NADH dehydrogenase [ubiquinone] iron-sulfur protein 1, mitochondrial (EMB1467) in Arabidopsis thaliana [Q9FGI6]

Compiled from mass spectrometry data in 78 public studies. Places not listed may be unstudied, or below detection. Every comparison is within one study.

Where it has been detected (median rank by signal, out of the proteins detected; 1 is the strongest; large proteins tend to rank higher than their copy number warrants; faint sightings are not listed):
root; rank 330 of 4800 (7 studies, 260 to 560)
leaf epidermis; rank 310 of 3700 (1 study)
mature pollen; rank 340 of 3700 (1 study)
leaf epidermis (Arabidopsis thaliana with Fusarium graminearum); rank 380 of 3600 (1 study)
leaf trichomes; rank 270 of 940 (1 study)
cultured cells; rank 580 of 3500 (3 studies, 340 to 650)
seedling; rank 620 of 3800 (21 studies, middle half 430 to 780)
cell suspension culture; rank 710 of 4800 (1 study)
embryo; rank 460 of 1900 (1 study)
leaf; rank 610 of 2500 (15 studies, middle half 410 to 710)
shoot; rank 810 of 4400 (5 studies, 600 to 2100)
seed; rank 800 of 4400 (2 studies, 680 to 940)
whole plant; rank 920 of 4600 (5 studies, 590 to 3200)
dry seed; rank 790 of 2800 (1 study)
seedling (Arabidopsis thaliana with Actinacidiphila cocklensis); rank 730 of 2400 (1 study)
rosette; rank 990 of 3800 (3 studies, 290 to 1000)
seedling (Arabidopsis thaliana with Actinacidiphila bryophytorum); rank 990 of 2400 (1 study)

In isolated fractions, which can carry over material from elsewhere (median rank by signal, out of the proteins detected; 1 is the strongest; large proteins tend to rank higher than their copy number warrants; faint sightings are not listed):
root, plasma membrane; rank 30 of 4800 (1 study)
pollen, mitochondria; rank 71 of 880 (1 study)
inflorescence, nuclei-enriched extract; rank 150 of 3200 (1 study)
leaf, membranes; rank 170 of 2600 (1 study)
hypocotyl, membranes; rank 100 of 910 (1 study)
seed, polysomes; rank 270 of 5300 (1 study)
chloroplasts; rank 370 of 3700 (1 study)
leaf, thylakoid membranes; rank 320 of 1500 (2 studies, 220 to 420)
cell suspension culture, soluble fraction; rank 710 of 6000 (1 study)
leaf, soluble fraction; rank 440 of 2000 (2 studies, 170 to 710)
seed, monosomes; rank 890 of 6300 (1 study)
shoot, thylakoids; rank 750 of 2600 (1 study)

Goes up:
G. diazotrophicus PAL5 volatiles (21 days) vs no volatiles, in roots of Arabidopsis thaliana seedlings: 2.1x (n=3)
72 h white light vs 0 h (etiolated), in whole seedlings of Arabidopsis thaliana Col-0 grown 3 days in the dark: 2x (n=3)
96 h white light vs 0 h (etiolated), in whole seedlings of Arabidopsis thaliana Col-0 grown 3 days in the dark: 2x (n=3)

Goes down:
ciaf1-1 mutant vs wild type Col-0, in leaves of mature rosette of Arabidopsis thaliana: 1.5x (n=2)
Cvi-0 vs Col-0, imbibed seeds, monosomal fraction, in seeds of Arabidopsis thaliana accession Cvi-0 vs seeds of Arabidopsis thaliana accession Col-0: 2.2x (n=3)

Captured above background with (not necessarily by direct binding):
YFP-PAD4 pull-down vs YFP alone, in GFP-trap pull-downs from rosette leaves of Arabidopsis thaliana 6 h after Pf0-1 avrRps4 infiltration: 5.8x (n=4)
SAG101-YFP pull-down vs YFP alone, in GFP-trap pull-downs from rosette leaves of Arabidopsis thaliana 6 h after Pf0-1 avrRps4 infiltration: 3.4x (n=4)
GFP-AGO1 pull-down vs Col-0 (no GFP) control pull-down, both after 1 h at 37°C, in anti-GFP pull-downs from Arabidopsis thaliana seedlings: 5.9x (n=4)
SWP73A-YFP pull-down vs YFP-only control, in anti-GFP pull-downs from three-week-old Arabidopsis thaliana plants: 2.2x (n=6)
Turbo-FMT pull-down vs Turbo-YFP pull-down, in streptavidin pull-downs of biotinylated proteins from Arabidopsis thaliana seedlings: 41x (n=2)
TurboID-ROP6 pull-down vs TurboID-YFP alone, both mock-treated, in streptavidin pull-downs from 7-day-old Arabidopsis thaliana seedlings expressing TurboID-Venus-ROP6 vs streptavidin pull-downs from 7-day-old Arabidopsis thaliana seedlings expressing TurboID-YFP: quantified only in ROP6 mock (n=3)